== Protein content of wild-type mouse skeletal muscle [1-251 of 3516] ==

This is skeletal muscle from a one-year-old wild-type female mouse, used as the control for Galnt3-null muscle. GalNAc-T3 initiates O-GalNAc glycosylation, and its loss disturbs phosphate and mineral balance. Proteins were measured by trypsin digestion and TMTpro labelling.

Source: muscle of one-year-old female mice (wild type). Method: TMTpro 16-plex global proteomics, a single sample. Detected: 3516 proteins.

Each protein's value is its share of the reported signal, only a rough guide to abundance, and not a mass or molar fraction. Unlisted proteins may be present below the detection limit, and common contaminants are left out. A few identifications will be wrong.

rank	gene	amount (ppm)
1	Ttn	150000
2	Myh4	130000
3	Atp2a1	27000
4	Ckm	26000
5	Myh1	18000
6	Tpm1	15000
7	Eno3	15000
8	Mybpc2	14000
9	Pygm	14000
10	Actb	14000
11	Actn3	13000
12	Myl11	13000
13	Myl1	12000
14	Aldoa	11000
15	Tpm2	9200
16	Gapdh	9100
17	Myom1	8200
18	Actc1	8000
19	Pvalb	7600
20	Pkm	7500
21	Tnni2	6900
22	Tnnt3	5400
23	Casq1	5400
24	Pgam2	5100
25	Actn2	5100
26	Ca3	4700
27	Plec	4600
28	Pfkm	4500
29	Tnnc2	4200
30	Pgk1	4000
31	Pgm1	3700
32	Tpi1	3700
33	Srl	3500
34	Myh7	3400
35	Ryr1	3000
36	Acta1	2900
37	Ldha	2900
38	Atp5f1a	2900
39	Aco2	2900
40	Obscn	2700
41	Ak1	2700
42	Atp5f1b	2600
43	Col1a1	2600
44	Gpd1	2500
45	Hbb-b1	2500
46	Myoz1	2500
47	Mdh2	2400
48	Mb	2300
49	Vdac1	2300
50	Ampd1	2100
51	Flnc	1900
52	Ckmt2	1900
53	Gpi	1900
54	Des	1900
55	Got2	1800
56	Fbn1	1700
57	Hba	1700
58	Hspa8	1700
59	Ldb3	1600
60	Anxa6	1600
61	Ogdh	1500
62	Myh8	1500
63	Ugp2	1500
64	Slc25a12	1500
65	Eef1a2	1500
66	Slc25a5	1500
67	Col1a2	1500
68	Mdh1	1400
69	Cs	1300
70	Slc25a4	1300
71	Eef2	1300
72	Got1	1300
73	Cycs	1300
74	Trdn	1200
75	Hadha	1200
76	Acadvl	1200
77	Sucla2	1200
78	Klhl41	1200
79	Adss1	1100
80	Flna	1100
81	Fhl1	1100
82	Dync1h1	1100
83	Fh	1100
84	Dlat	1000
85	Myh3	1000
86	Atp5f1c	1000
87	Tln1	1000
88	Ndufs1	1000
89	Mybph	1000
90	Park7	980
91	Fabp3	970
92	Acsl1	960
93	Idh2	960
94	Nnt	940
95	Ywhae	930
96	Etfa	930
97	Immt	920
98	Lama2	910
99	Idh3a	910
100	Pdhb	900
101	Acat1	890
102	Hsp90ab1	880
103	Uqcrc2	880
104	Gpd2	870
105	Trim72	860
106	Fasn	860
107	Vcp	860
108	Uqcrc1	840
109	Eno1	830
110	Akr1b1	830
111	Hspd1	820
112	Vcl	820
113	Hadhb	810
114	Padi2	810
115	Eef1a1	800
116	Dld	790
117	Lamc1	790
118	Sdha	760
119	Pdha1	760
120	Dcn	750
121	Atp5pd	750
122	Hspa9	740
123	Ndufa10	730
124	Vdac2	710
125	Fabp4	700
126	Gstm2	690
127	Hspg2	690
128	Acaa2	680
129	Vim	680
130	Naca	660
131	Sptb	660
132	Pdlim5	660
133	Uba1	650
134	Atp5po	640
135	Vdac3	640
136	Sdhb	630
137	Acadl	630
138	Tufm	630
139	Pdlim7	620
140	Dhrs7c	620
141	Atp5pb	610
142	Ndufv1	600
143	Cpt1b	590
144	Plin4	590
145	Lum	580
146	Pc	580
147	Etfb	570
148	Cfl2	570
149	Col6a1	570
150	Oxct1	570
151	Cox5b	560
152	Dmd	560
153	Synm	560
154	Gys1	560
155	Lmna	560
156	Uqcrfs1	550
157	Tpm3	550
158	Gatd3	550
159	Cryab	550
160	Apobec2	530
161	Smyd1	530
162	Nipsnap2	530
163	Cox4i1	530
164	Col6a2	520
165	Ldhb	520
166	Lrpprc	520
167	Hk2	510
168	Sod1	510
169	Echs1	500
170	Cacna2d1	500
171	Prdx1	500
172	Ndufa9	490
173	Acly	490
174	Hspa5	490
175	Eprs1	480
176	Gdi2	480
177	Slc25a3	470
178	Tpt1	470
179	Stip1	470
180	Crat	450
181	Hspa4	450
182	Gstp1	440
183	Suclg1	440
184	Etfdh	430
185	Sar1b	420
186	Lamb1	420
187	H1-2	420
188	Ces1d	410
189	Ndufa4	410
190	Ndufs3	400
191	Pebp1	400
192	Tkt	400
193	Nme1	400
194	Hadh	400
195	Sh3bgr	390
196	Sod2	390
197	Atp5pf	390
198	Aldh4a1	380
199	Lamb2	370
200	Dlst	370
201	Bin1	370
202	Serpinb6	370
203	Capzb	370
204	Ppp2r1a	370
205	Cpt2	370
206	Decr1	360
207	Rnh1	360
208	Mtco2	360
209	Uqcrb	360
210	Eci1	360
211	Acads	350
212	Snta1	350
213	Mthfd1	350
214	Tmod4	350
215	Spta1	350
216	Dnm1l	340
217	Lgals1	340
218	Ndufa8	340
219	Selenbp1	340
220	Ywhag	340
221	Chchd3	340
222	Myot	330
223	Ivd	330
224	Aifm1	330
225	Me1	330
226	Ehd2	330
227	Opa1	320
228	Ap2b1	320
229	Actn4	320
230	Ndufs4	320
231	Mylk2	320
232	Rtn4	320
233	Acadm	320
234	Acyp2	320
235	Letm1	320
236	Anxa2	310
237	Col3a1	310
238	Pcca	310
239	Pdia3	310
240	Phb2	310
241	Hspe1	310
242	Capza2	300
243	Synpo2	300
244	Cyc1	300
245	Ddx3x	300
246	Ogn	300
247	Mylk	300
248	Map4	300
249	Rdx	290
250	Slc25a11	290
251	Tcp1	290

Titin and the fast myosin Myh4 lead, followed by Atp2a1, creatine kinase M, parvalbumin and the fast troponins and glycolytic enzymes (Eno3, Pygm, Pgam2). This pattern marks a mostly fast-twitch, glycolytic muscle; the specific muscle sampled is not stated.